Streptococcus pneumoniae dapH (2,3,4,5-tetrahydropyridine-2,6-dicarboxylate N-acetyltransferase)

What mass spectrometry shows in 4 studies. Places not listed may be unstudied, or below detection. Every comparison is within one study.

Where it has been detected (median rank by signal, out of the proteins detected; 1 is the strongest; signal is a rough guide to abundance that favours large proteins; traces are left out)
  cultured cells; #220 of 1100 (4 studies, 130 to 350)

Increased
  RPMI with glucose vs serum — cultures of Streptococcus pneumoniae strain 4559 — 2.1-fold (n=6)
  RPMI with galactose vs serum — cultures of Streptococcus pneumoniae strain 4559 — 2-fold (n=6)
  RPMI with glucose vs serum — cultures of Streptococcus pneumoniae strain 947 — 2.2-fold (n=6)
  RPMI with galactose vs serum — cultures of Streptococcus pneumoniae strain 947 — 2-fold (n=6)

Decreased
  in vivo-mimicking metal medium (IVM-CDM) vs standard CDM — Streptococcus pneumoniae strain BHN100 cultured to exponential phase — 1.7-fold (n=3)
  in vivo-mimicking metal medium (IVM-CDM) vs standard CDM — Streptococcus pneumoniae strain BHN418 cultured to exponential phase — 2.1-fold (n=3)